== 3,5-Dihydroxyphenylpropionic acid ==

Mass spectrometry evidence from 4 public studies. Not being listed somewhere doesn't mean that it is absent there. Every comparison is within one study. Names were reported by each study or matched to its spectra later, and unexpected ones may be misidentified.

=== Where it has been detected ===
cecum (Mus musculus with Escherichia coli) — 1 study
cecum (Mus musculus) — 1 study
cecal contents (Mus musculus) — 1 study
feces (microbial community with Homo sapiens) — 1 study

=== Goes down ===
amoxicillin vs vehicle — luminal contents of the distal small intestine of C57BL/6 mice — 9.1x (n=6)
amoxicillin vs vehicle — luminal contents of the mid small intestine of C57BL/6 mice — 4.5x (n=6)